PS 40:0

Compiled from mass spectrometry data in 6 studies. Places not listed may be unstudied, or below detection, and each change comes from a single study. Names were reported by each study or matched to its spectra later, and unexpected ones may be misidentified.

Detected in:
liver (Mus musculus); 2 studies
BT-549 cells (Homo sapiens); 1 study
brain organoids (Homo sapiens); 1 study
cerebral cortex (Mus musculus); 1 study
skeletal muscle (Mus musculus); 1 study
RAW264.7 cells (Mus musculus); 1 study
blood serum (Rattus norvegicus); 1 study

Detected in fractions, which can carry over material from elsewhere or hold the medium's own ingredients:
RAW264.7 cells, dense microsomes (Mus musculus); 1 study
RAW264.7 cells, mitochondria (Mus musculus); 1 study
RAW264.7 cells, nucleus (Mus musculus); 1 study
RAW264.7 cells, plasma membrane (Mus musculus); 1 study

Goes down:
eleostearic acid (25 µM, 8 h) vs vehicle, both with non-targeting siRNA — human BT-549 breast cancer cells — 2.1× (n=3)
ACSL1 siRNA vs non-targeting siRNA, both with vehicle — human BT-549 breast cancer cells — 1.7× (n=3)